ASF1B-associated proteins purified from Arabidopsis thaliana inflorescences

ASF1 is a histone chaperone that binds H3–H4 dimers and, in yeast and animals, hands them either to CAF-1 for replication-coupled H3.1 deposition or to the HIRA complex for replication-independent H3.3 deposition. Arabidopsis has two redundant ASF1 genes. The study found that, unlike in yeast and animals, Arabidopsis ASF1 proteins associate with the HIRA complex, with no evidence of interaction with CAF-1. Here, ASF1B fused to a 9xMyc tag and a biotinylation peptide was expressed from its own promoter in an asf1b mutant and purified from young inflorescences. Untagged Col-0 inflorescences went through the same purification as the background control.

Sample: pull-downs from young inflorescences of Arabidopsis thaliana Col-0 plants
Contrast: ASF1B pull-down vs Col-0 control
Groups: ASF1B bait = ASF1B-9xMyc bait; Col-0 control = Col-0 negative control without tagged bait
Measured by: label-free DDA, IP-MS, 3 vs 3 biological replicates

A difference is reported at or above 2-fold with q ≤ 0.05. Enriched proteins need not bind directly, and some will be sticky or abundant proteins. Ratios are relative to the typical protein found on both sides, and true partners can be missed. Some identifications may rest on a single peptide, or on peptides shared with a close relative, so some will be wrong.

Of 2951 proteins compared, 6 were enriched.

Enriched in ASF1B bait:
gene_name	protein_name	fold	q
ASF1B	Histone chaperone ASF1B	120×	0.0003
UBN1	Ubinuclein-1	46×	0.0009

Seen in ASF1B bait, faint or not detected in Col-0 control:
gene	name	replicates_detected
HIRA	Protein HIRA	3/3
CABIN1	Calcineurin-binding protein 1	3/3
TOUSLED	Serine/threonine-protein kinase TOUSLED	3/3
UBN2	Ubinuclein-2	3/3

Besides the bait, the enriched proteins include the core HIRA complex (HIRA, UBN1, UBN2 and CABIN1) and the TOUSLED kinase, which in other organisms phosphorylates ASF1. No CAF-1 subunit (FAS1, FAS2 or MSI1) is among the enriched proteins. This fits a plant ASF1 that works with the HIRA pathway rather than CAF-1.